**Uncharacterized protein, isoform A (Dmel\CG17271), Drosophila melanogaster**

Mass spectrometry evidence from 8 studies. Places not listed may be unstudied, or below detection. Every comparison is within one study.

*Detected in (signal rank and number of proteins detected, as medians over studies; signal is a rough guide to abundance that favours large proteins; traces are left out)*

- prepupa: no. 780 of 6900 (1 study)
- larva: no. 1100 of 5100 (2 studies, 660 to 1600)
- flight muscle: no. 770 of 2200 (1 study)
- testis: no. 1600 of 5700 (1 study)
- head: no. 1600 of 3800 (1 study)

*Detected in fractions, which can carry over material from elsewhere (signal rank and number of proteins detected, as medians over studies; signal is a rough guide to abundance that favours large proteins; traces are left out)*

- L2-4 cells, membranes: no. 1100 of 3900 (1 study)

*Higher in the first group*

- P. entomophila infection (16 h) vs uninfected, in dissected guts of adult male Drosophila melanogaster: 1.6-fold (n=5)
- P. entomophila infection (16 h) vs uninfected, in dissected guts of adult female Drosophila melanogaster: 1.8-fold (n=5)

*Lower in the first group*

- POLγ exonuclease-deficient mtDNA mutator vs tamas wild-type control, in whole third instar Drosophila melanogaster larvae: 1.6-fold (n=4)

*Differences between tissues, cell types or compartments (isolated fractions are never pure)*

- jump muscle vs flight muscle, in Drosophila melanogaster: 1.5-fold higher (n=2)